ACADM knockdown (shACADM4) versus scrambled shRNA: acylcarnitines in human GSC 8-11 cells

Glioblastoma stem-like GSC 8-11 cells were transduced with the ACADM-targeting shRNA shACADM4 or a scrambled control, selected with puromycin, and profiled for carnitine and acylcarnitines by targeted LC-MS/MS. ACADM is medium-chain acyl-CoA dehydrogenase, the enzyme that starts mitochondrial beta-oxidation of medium-chain fatty acids.

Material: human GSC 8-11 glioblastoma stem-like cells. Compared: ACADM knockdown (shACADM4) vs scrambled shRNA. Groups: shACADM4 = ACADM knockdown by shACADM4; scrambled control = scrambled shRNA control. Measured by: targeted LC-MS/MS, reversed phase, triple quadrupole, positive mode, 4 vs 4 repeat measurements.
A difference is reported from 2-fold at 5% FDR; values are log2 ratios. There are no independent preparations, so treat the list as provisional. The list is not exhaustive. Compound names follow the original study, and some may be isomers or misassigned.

Of 28 compounds compared, none was higher and 12 lower in “shACADM4” than in “scrambled control”.

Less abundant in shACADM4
* CAR 18:2;OH [-1.8, 4/4 agree]
* CAR 20:2 [-1.8, 4/4 agree]
* CAR 20:1 [-1.7, 4/4 agree]
* CAR 18:0 [-1.7, 4/4 agree]
* CAR 16:1 [-1.7, 4/4 agree]
* CAR 20:0 [-1.7, 4/4 agree]
* CAR 14:1 [-1.5, 4/4 agree]
* CAR 18:3 [-1.4, 4/4 agree]
* CAR 12:1 [-1.3, 4/4 agree]
* CAR 18:1 [-1.3, 4/4 agree]
* CAR 12:0;OH [-1.2, 4/4 agree]
* CAR 20:4 [-1.1, 4/4 agree]

Every changed species falls, and they are mainly long-chain acylcarnitines (C16 to C20, including hydroxylated and polyunsaturated forms) rather than the C8 to C10 species that build up in MCAD deficiency. A second independent shRNA moves in the same direction, less strongly. Each side derives from one culture split for measurement, so the spread reflects measurement rather than biological variation.